NP_001177146.1 (plasminogen receptor (KT)), Sus scrofa

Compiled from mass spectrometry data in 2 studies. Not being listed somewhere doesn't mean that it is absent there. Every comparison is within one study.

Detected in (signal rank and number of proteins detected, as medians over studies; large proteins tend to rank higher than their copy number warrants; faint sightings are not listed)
  heart: #570 of 1300 (2 studies, 510 to 630)
  skeletal muscle (thigh): #1000 of 1700 (1 study)
  skeletal muscle (upper arm): #1100 of 1600 (1 study)